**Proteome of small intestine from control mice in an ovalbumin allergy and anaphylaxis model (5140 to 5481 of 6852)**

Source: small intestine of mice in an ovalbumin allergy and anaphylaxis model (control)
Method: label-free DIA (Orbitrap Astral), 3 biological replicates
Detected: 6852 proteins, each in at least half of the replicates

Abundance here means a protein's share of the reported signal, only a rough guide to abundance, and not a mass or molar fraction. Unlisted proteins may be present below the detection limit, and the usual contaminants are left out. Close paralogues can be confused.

rank	gene_name	name	amount (ppm)
5140	Mrpl54	Large ribosomal subunit protein mL54	16
5141	Tmem259	Membralin	16
5142	Slc2a4	Solute carrier family 2, facilitated glucose transporter member 4	16
5143	Med27	Mediator of RNA polymerase II transcription subunit 27	16
5144	Aftph	Aftiphilin	16
5145	Rimoc1	RAB7A-interacting MON1-CCZ1 complex subunit 1	16
5146	Hip1	Huntingtin-interacting protein 1	16
5147	Scamp2	Secretory carrier-associated membrane protein 2	16
5148	Bloc1s4	Biogenesis of lysosome-related organelles complex 1 subunit 4	16
5149	Sncg	Gamma-synuclein	16
5150	Neurl3	E3 ubiquitin-protein ligase NEURL3	16
5151	Atp2c1	Calcium-transporting ATPase type 2C member 1	16
5152	Phax	Phosphorylated adapter RNA export protein	16
5153	B4galt5	Beta-1,4-galactosyltransferase 5	16
5154	Cyp2e1	Cytochrome P450 2E1	16
5155	Smarca2	SWI/SNF-related matrix-associated actin-dependent regulator of chromatin subfamily A member 2	16
5156	Slc12a6	Solute carrier family 12 member 6	16
5157	Nubpl	Iron-sulfur cluster transfer protein NUBPL	16
5158	Exd2	Exonuclease 3'-5' domain-containing protein 2	16
5159	Tead3	Transcriptional enhancer factor TEF-5	16
5160	Clcn3	H(+)/Cl(-) exchange transporter 3	16
5161	FRRS1	Ferric-chelate reductase 1	16
5162	S100a9	Protein S100-A9	16
5163	Saa1	Serum amyloid A-1 protein	16
5164	Ptpn2	Tyrosine-protein phosphatase non-receptor type 2	16
5165	Tubgcp3	Gamma-tubulin complex component 3	16
5166	Appl2	DCC-interacting protein 13-beta	16
5167	Tbc1d24	TBC1 domain family member 24	16
5168	Spart	Spartin	16
5169	Ablim1	Actin-binding LIM protein 1	16
5170	Rfc1	Replication factor C subunit 1	16
5171	Pik3ap1	Phosphoinositide 3-kinase adapter protein 1	16
5172	Vav2	Guanine nucleotide exchange factor VAV2	16
5173	Oxr1	Oxidation resistance protein 1	16
5174	Sts	Steryl-sulfatase	16
5175	Atp13a3	Polyamine-transporting ATPase 13A3	16
5176	Col3a1	Collagen alpha-1(III) chain	16
5177	Wdr13	WD repeat-containing protein 13	16
5178	Ears2	Nondiscriminating glutamyl-tRNA synthetase EARS2, mitochondrial	16
5179	Strn4	Striatin-4	16
5180	Saal1	Protein SAAL1	16
5181	Pon1	Serum paraoxonase/arylesterase 1	16
5182	Med28	Mediator of RNA polymerase II transcription subunit 28	16
5183	Slc7a7	Y+L amino acid transporter 1	16
5184	Cnot2	CCR4-NOT transcription complex subunit 2	16
5185	Icam2	Intercellular adhesion molecule 2	16
5186	Lrrc8d	Volume-regulated anion channel subunit LRRC8D	16
5187	Qrich1	Transcriptional regulator QRICH1	16
5188	Cox7a2l	Cytochrome c oxidase subunit 7A2-like, mitochondrial	16
5189	Cstf2t	Cleavage stimulation factor subunit 2 tau variant	16
5190	Apobec2	C->U-editing enzyme APOBEC-2	16
5191	Mfap1a/Mfap1b	Microfibrillar-associated protein 1A	16
5192	Hycc1	Hyccin	16
5193	Myo9b	Unconventional myosin-IXb	16
5194	Rbp4	Retinol-binding protein 4	16
5195	Lrrc14	Leucine-rich repeat-containing protein 14	16
5196	Gimap1	GTPase IMAP family member 1	16
5197	Tigar	Fructose-2,6-bisphosphatase TIGAR	16
5198	Ikbkb	Inhibitor of nuclear factor kappa-B kinase subunit beta	16
5199	Inpp5k	Inositol polyphosphate 5-phosphatase K	16
5200	Cep43	Centrosomal protein 43	16
5201	Irak4	Interleukin-1 receptor-associated kinase 4	16
5202	Cyb5r4	Cytochrome b5 reductase 4	16
5203	Smug1	Single-strand selective monofunctional uracil DNA glycosylase	15
5204	Ston1	Stonin-1	15
5205	Slc23a2	Solute carrier family 23 member 2	15
5206	Nvl	Nuclear valosin-containing protein-like	15
5207	Dhx32	Putative pre-mRNA-splicing factor ATP-dependent RNA helicase DHX32	15
5208	Ppcdc	Phosphopantothenoylcysteine decarboxylase	15
5209	Snapin	SNARE-associated protein Snapin	15
5210	Nop9	Nucleolar protein 9	15
5211	Taf5	Transcription initiation factor TFIID subunit 5	15
5212	Ifrd1	Interferon-related developmental regulator 1	15
5213	Mob3b	MOB kinase activator 3B	15
5214	Daam1	Disheveled-associated activator of morphogenesis 1	15
5215	Tmem147	BOS complex subunit TMEM147	15
5216	Pus10	tRNA pseudouridine synthase Pus10	15
5217	Pcid2	PCI domain-containing protein 2	15
5218	Sec22a	Vesicle-trafficking protein SEC22a	15
5219	Fut4	Alpha-(1,3)-fucosyltransferase 4	15
5220	Scoc	Short coiled-coil protein	15
5221	Plat	Tissue-type plasminogen activator	15
5222	Rcc1l	RCC1-like G exchanging factor-like protein	15
5223	Pithd1	PITH domain-containing protein 1	15
5224	Gal	Galanin peptides	15
5225	Acot1	Acyl-coenzyme A thioesterase 1	15
5226	Ptpn12	Tyrosine-protein phosphatase non-receptor type 12	15
5227	Atxn7l3b	Ataxin-7-like protein 3B	15
5228	Swi5	DNA repair protein SWI5 homolog	15
5229	Rnf40	E3 ubiquitin-protein ligase BRE1B	15
5230	Arid2	AT-rich interactive domain-containing protein 2	15
5231	Dcaf13	DDB1- and CUL4-associated factor 13	15
5232	Cetn2	Centrin-2	15
5233	Stk16	Serine/threonine-protein kinase 16	15
5234	Epb41l4b	Band 4.1-like protein 4B	15
5235	Trip6	Thyroid receptor-interacting protein 6	15
5236	Pheta1	Sesquipedalian-1	15
5237	Them4	Acyl-coenzyme A thioesterase THEM4	15
5238	Slc36a1	Proton-coupled amino acid transporter 1	15
5239	F12	Coagulation factor XII	15
5240	Wdr6	tRNA (34-2'-O)-methyltransferase regulator WDR6	15
5241	Vkorc1	Vitamin K epoxide reductase complex subunit 1	15
5242	Ddx24	ATP-dependent RNA helicase DDX24	15
5243	Eri1	3'-5' exoribonuclease 1	15
5244	Plxna1	Plexin-A1	15
5245	Agap1	Arf-GAP with GTPase, ANK repeat and PH domain-containing protein 1	15
5246	Ngp	Neutrophilic granule protein	15
5247	Slc4a2	Anion exchange protein 2	15
5248	Il16	Pro-interleukin-16	15
5249	Dnaja4	DnaJ homolog subfamily A member 4	15
5250	Gpam	Glycerol-3-phosphate acyltransferase 1, mitochondrial	15
5251	Fsd1l	FSD1-like protein	15
5252	Q8C5K5	Uncharacterized protein CXorf38 homolog	15
5253	Max	Protein max	15
5254	Hif1an	Hypoxia-inducible factor 1-alpha inhibitor	15
5255	Thoc7	THO complex subunit 7 homolog	15
5256	Elmod2	ELMO domain-containing protein 2	15
5257	Xxylt1	Xyloside xylosyltransferase 1	15
5258	Naip2	Baculoviral IAP repeat-containing protein 1b	15
5259	Baz2a	Bromodomain adjacent to zinc finger domain protein 2A	15
5260	Efr3a	Protein EFR3 homolog A	15
5261	Hgfac	Hepatocyte growth factor activator serine protease	15
5262	Tor1b	Torsin-1B	15
5263	Mfsd6	Major facilitator superfamily domain-containing protein 6	15
5264	Alas1	5-aminolevulinate synthase, non-specific, mitochondrial	15
5265	Cpm	Carboxypeptidase M	15
5266	Dmxl1	DmX-like protein 1	15
5267	Fdft1	Squalene synthase	15
5268	Aagab	Alpha- and gamma-adaptin-binding protein p34	15
5269	Sdf2	Stromal cell-derived factor 2	15
5270	Pum2	Pumilio homolog 2	15
5271	Chmp4c	Charged multivesicular body protein 4c	15
5272	Kansl3	KAT8 regulatory NSL complex subunit 3	15
5273	Utp6	U3 small nucleolar RNA-associated protein 6 homolog	15
5274	Ufsp1	Ufm1-specific protease 1	15
5275	Eif2ak2	Interferon-induced, double-stranded RNA-activated protein kinase	15
5276	Ppp2r5b	Serine/threonine-protein phosphatase 2A 56 kDa regulatory subunit beta isoform	15
5277	Mta1	Metastasis-associated protein MTA1	15
5278	Xylb	Xylulose kinase	15
5279	Exosc1	Exosome complex component CSL4	15
5280	Rab11fip1	Rab11 family-interacting protein 1	15
5281	Nrp1	Neuropilin-1	15
5282	Prkg2	cGMP-dependent protein kinase 2	15
5283	Isg20l2	Interferon-stimulated 20 kDa exonuclease-like 2	15
5284	Ep300	Histone acetyltransferase p300	15
5285	Stim2	Stromal interaction molecule 2	15
5286	Snap47	Synaptosomal-associated protein 47	15
5287	Utp4	U3 small nucleolar RNA-associated protein 4 homolog	15
5288	Vrk2	Serine/threonine-protein kinase VRK2	15
5289	Tdrd3	Tudor domain-containing protein 3	15
5290	Gnai1	Guanine nucleotide-binding protein G(i) subunit alpha-1	15
5291	Sash3	SAM and SH3 domain-containing protein 3	15
5292	Ctdp1	RNA polymerase II subunit A C-terminal domain phosphatase	15
5293	Poldip3	Polymerase delta-interacting protein 3	15
5294	Rps6ka4	Ribosomal protein S6 kinase alpha-4	15
5295	Ipo8	Importin-8	15
5296	Grk6	G protein-coupled receptor kinase 6	15
5297	Cryab	Alpha-crystallin B chain	15
5298	Kntc1	Kinetochore-associated protein 1	15
5299	Mrgbp	MRG/MORF4L-binding protein	15
5300	Cntn1	Contactin-1	15
5301	Mkln1	Muskelin	15
5302	Tmem260	Protein O-mannosyl-transferase TMEM260	15
5303	Nxn	Nucleoredoxin	15
5304	Tifa	TRAF-interacting protein with FHA domain-containing protein A	15
5305	Virma	Protein virilizer homolog	15
5306	Jpt2	Jupiter microtubule associated homolog 2	15
5307	Rassf2	Ras association domain-containing protein 2	15
5308	Ring1	E3 ubiquitin-protein ligase RING1	15
5309	Tubg1	Tubulin gamma-1 chain	15
5310	Lrrc25	Leucine-rich repeat-containing protein 25	15
5311	Ints4	Integrator complex subunit 4	15
5312	Hykk	Hydroxylysine kinase	15
5313	Stum	Protein stum homolog	15
5314	Map3k11	Mitogen-activated protein kinase kinase kinase 11	15
5315	Rabep1	Rab GTPase-binding effector protein 1	15
5316	Cd177	CD177 antigen	15
5317	Ddx27	Probable ATP-dependent RNA helicase DDX27	15
5318	Lrig1	Leucine-rich repeats and immunoglobulin-like domains protein 1	15
5319	Tmem41a	Transmembrane protein 41A	15
5320	Vps39	Vam6/Vps39-like protein	15
5321	Q8VE95	UPF0598 protein C8orf82 homolog	15
5322	Abhd2	Monoacylglycerol lipase ABHD2	15
5323	Smg9	Nonsense-mediated mRNA decay factor SMG9	15
5324	Oas3	2'-5'-oligoadenylate synthase 3	15
5325	Ptprg	Receptor-type tyrosine-protein phosphatase gamma	15
5326	Chchd1	Small ribosomal subunit protein mS37	15
5327	Helz	Probable helicase with zinc finger domain	14
5328	Fry	Protein furry homolog	14
5329	Mthfd2	Bifunctional methylenetetrahydrofolate dehydrogenase/cyclohydrolase, mitochondrial	14
5330	Islr	Immunoglobulin superfamily containing leucine-rich repeat protein	14
5331	Mbnl2	Muscleblind-like protein 2	14
5332	Itga8	Integrin alpha-8	14
5333	Alox5	Polyunsaturated fatty acid 5-lipoxygenase	14
5334	Atp9b	Probable phospholipid-transporting ATPase IIB	14
5335	Ugcg	Ceramide glucosyltransferase	14
5336	Esrra	Steroid hormone receptor ERR1	14
5337	Vcan	Versican core protein	14
5338	Dpt	Dermatopontin	14
5339	Nmt2	Glycylpeptide N-tetradecanoyltransferase 2	14
5340	Micall2	MICAL-like protein 2	14
5341	P10404	MLV-related proviral Env polyprotein	14
5342	Crym	Ketimine reductase mu-crystallin	14
5343	Dgkd	Diacylglycerol kinase delta	14
5344	Ferry3	FERRY endosomal RAB5 effector complex subunit 3	14
5345	Wdr7	WD repeat-containing protein 7	14
5346	Kalrn	Kalirin	14
5347	Osmr	Oncostatin-M-specific receptor subunit beta	14
5348	Tusc3	Dolichyl-diphosphooligosaccharide--protein glycosyltransferase subunit TUSC3	14
5349	Cd79a	B-cell antigen receptor complex-associated protein alpha chain	14
5350	Bhmt	Betaine--homocysteine S-methyltransferase 1	14
5351	Zc3hc1	Zinc finger C3HC-type protein 1	14
5352	Ints1	Integrator complex subunit 1	14
5353	Hspa12b	Heat shock 70 kDa protein 12B	14
5354	Zc3h4	Zinc finger CCCH domain-containing protein 4	14
5355	Sardh	Sarcosine dehydrogenase, mitochondrial	14
5356	Aebp1	Adipocyte enhancer-binding protein 1	14
5357	Cip2a	Protein CIP2A	14
5358	Pdcl	Phosducin-like protein	14
5359	Ero1b	ERO1-like protein beta	14
5360	Vps37c	Vacuolar protein sorting-associated protein 37C	14
5361	Map3k4	Mitogen-activated protein kinase kinase kinase 4	14
5362	Malsu1	Mitochondrial assembly of ribosomal large subunit protein 1	14
5363	Clasp2	CLIP-associating protein 2	14
5364	G6pc1	Glucose-6-phosphatase catalytic subunit 1	14
5365	Cd99	CD99 antigen	14
5366	Mras	Ras-related protein M-Ras	14
5367	Irf8	Interferon regulatory factor 8	14
5368	Ercc2	General transcription and DNA repair factor IIH helicase subunit XPD	14
5369	S100a16	Protein S100-A16	14
5370	Gan	Gigaxonin	14
5371	Timm22	Mitochondrial import inner membrane translocase subunit Tim22	14
5372	Sh3bp1	SH3 domain-binding protein 1	14
5373	Polr3f	DNA-directed RNA polymerase III subunit RPC6	14
5374	Gtpbp8	GTP-binding protein 8	14
5375	Parl	Presenilin-associated rhomboid-like protein, mitochondrial	14
5376	Elovl6	Very long chain fatty acid elongase 6	14
5377	Tmcc1	Transmembrane and coiled-coil domains protein 1	14
5378	Atm	Serine-protein kinase ATM	14
5379	Tbl1x	F-box-like/WD repeat-containing protein TBL1X	14
5380	Flrt3	Leucine-rich repeat transmembrane protein FLRT3	14
5381	Nudt8	Mitochondrial coenzyme A diphosphatase NUDT8	14
5382	Mrpl42	Large ribosomal subunit protein mL42	14
5383	Clec2d	C-type lectin domain family 2 member D	14
5384	Zdhhc7	Palmitoyltransferase ZDHHC7	14
5385	Arfrp1	ADP-ribosylation factor-related protein 1	14
5386	Trappc6b	Trafficking protein particle complex subunit 6B	14
5387	Dmap1	DNA methyltransferase 1-associated protein 1	14
5388	Hpgds	Hematopoietic prostaglandin D synthase	14
5389	Sfr1	Swi5-dependent recombination DNA repair protein 1 homolog	14
5390	Zfyve21	Zinc finger FYVE domain-containing protein 21	14
5391	Gfer	FAD-linked sulfhydryl oxidase ALR	14
5392	Grcc10	Protein C10	14
5393	Ttc39a	Tetratricopeptide repeat protein 39A	14
5394	Itga4	Integrin alpha-4	14
5395	Naip5	Baculoviral IAP repeat-containing protein 1e	14
5396	Abcc4	ATP-binding cassette sub-family C member 4	14
5397	F3	Tissue factor	14
5398	Pank2	Pantothenate kinase 2, mitochondrial	14
5399	B3gnt7	UDP-GlcNAc:betaGal beta-1,3-N-acetylglucosaminyltransferase 7	14
5400	Nkiras2	NF-kappa-B inhibitor-interacting Ras-like protein 2	14
5401	Tmod1	Tropomodulin-1	14
5402	Becn1	Beclin-1	14
5403	Eif2d	Eukaryotic translation initiation factor 2D	14
5404	Bltp1	Bridge-like lipid transfer protein family member 1	14
5405	Iqsec2	IQ motif and SEC7 domain-containing protein 2	14
5406	Pgs1	CDP-diacylglycerol--glycerol-3-phosphate 3-phosphatidyltransferase, mitochondrial	14
5407	Ppfia2	Liprin-alpha-2	14
5408	Hdac6	Protein deacetylase HDAC6	14
5409	Sil1	Nucleotide exchange factor SIL1	14
5410	Rptor	Regulatory-associated protein of mTOR	14
5411	Stk38l	Serine/threonine-protein kinase 38-like	14
5412	Prss30	Serine protease 30	14
5413	Napb	Beta-soluble NSF attachment protein	14
5414	Mrs2	Magnesium transporter MRS2 homolog, mitochondrial	14
5415	Stxbp5	Syntaxin-binding protein 5	14
5416	Emd	Emerin	14
5417	Cyp4f3	Cytochrome P450 4F3	14
5418	Arl15	ADP-ribosylation factor-like protein 15	14
5419	Mtmr3	Phosphatidylinositol-3,5-bisphosphate 3-phosphatase MTMR3	14
5420	Myd88	Myeloid differentiation primary response protein MyD88	14
5421	Rnaseh2c	Ribonuclease H2 subunit C	14
5422	Snap29	Synaptosomal-associated protein 29	14
5423	Fgl2	Fibroleukin	14
5424	Hnf1a	Hepatocyte nuclear factor 1-alpha	14
5425	Spta1	Spectrin alpha chain, erythrocytic 1	14
5426	Serpinf2	Alpha-2-antiplasmin	14
5427	Slc25a25	Mitochondrial adenyl nucleotide antiporter SLC25A25	14
5428	Adgrg3	Adhesion G protein-coupled receptor G3	14
5429	Arl2bp	ADP-ribosylation factor-like protein 2-binding protein	14
5430	Srd5a3	Polyprenal reductase	14
5431	Sdc4	Syndecan-4	14
5432	Ppp1r10	Serine/threonine-protein phosphatase 1 regulatory subunit 10	14
5433	Plin1	Perilipin-1	14
5434	Acsm3	Acyl-coenzyme A synthetase ACSM3, mitochondrial	14
5435	Pan3	PAN2-PAN3 deadenylation complex subunit Pan3	14
5436	Dpysl4	Dihydropyrimidinase-related protein 4	14
5437	Dock10	Dedicator of cytokinesis protein 10	14
5438	Snx14	Sorting nexin-14	14
5439	Hspbap1	HSPB1-associated protein 1	14
5440	Gcc1	GRIP and coiled-coil domain-containing protein 1	14
5441	Mxra8	Matrix remodeling-associated protein 8	14
5442	Irf4	Interferon regulatory factor 4	14
5443	Gatc	Glutamyl-tRNA(Gln) amidotransferase subunit C, mitochondrial	14
5444	Fam177a1	Protein FAM177A1	14
5445	Ercc6l	DNA excision repair protein ERCC-6-like	14
5446	Ptpra	Receptor-type tyrosine-protein phosphatase alpha	14
5447	Kif21a	Kinesin-like protein KIF21A	14
5448	Cdk12	Cyclin-dependent kinase 12	14
5449	Tm7sf2	Delta(14)-sterol reductase TM7SF2	14
5450	Thrsp	Thyroid hormone-inducible hepatic protein	14
5451	Abca7	ATP-binding cassette sub-family A member 7	14
5452	Alg8	Dolichyl pyrophosphate Glc1Man9GlcNAc2 alpha-1,3-glucosyltransferase	14
5453	Cnrip1	CB1 cannabinoid receptor-interacting protein 1	14
5454	Polr3c	DNA-directed RNA polymerase III subunit RPC3	14
5455	Sbf1	Myotubularin-related protein 5	14
5456	Dmac2l	ATP synthase subunit s, mitochondrial	14
5457	Phf6	PHD finger protein 6	14
5458	Timm10b	Mitochondrial import inner membrane translocase subunit Tim10 B	14
5459	Ints7	Integrator complex subunit 7	14
5460	Ugt1a6	UDP-glucuronosyltransferase 1A6	14
5461	Pnpla8	Calcium-independent phospholipase A2-gamma	14
5462	Utp18	U3 small nucleolar RNA-associated protein 18 homolog	14
5463	Degs1	Sphingolipid delta(4)-desaturase DES1	14
5464	Ubr1	E3 ubiquitin-protein ligase UBR1	14
5465	Itpka	Inositol-trisphosphate 3-kinase A	14
5466	Iglc2	Ig lambda-2 chain C region	14
5467	Amfr	E3 ubiquitin-protein ligase AMFR	14
5468	Tmem106b	Transmembrane protein 106B	14
5469	C2	Complement C2	14
5470	Gramd4	GRAM domain-containing protein 4	14
5471	Trpv2	Transient receptor potential cation channel subfamily V member 2	14
5472	Fbxo38	F-box only protein 38	14
5473	Spats2l	SPATS2-like protein	14
5474	Angptl2	Angiopoietin-related protein 2	14
5475	Rab31	Ras-related protein Rab-31	14
5476	Cdk2ap1	Cyclin-dependent kinase 2-associated protein 1	14
5477	Nle1	Notchless protein homolog 1	14
5478	Mios	GATOR2 complex protein MIOS	13
5479	Vps37a	Vacuolar protein sorting-associated protein 37A	13
5480	Mettl16	RNA N(6)-adenosine-methyltransferase METTL16	13
5481	Kiaa0513	Uncharacterized protein KIAA0513	13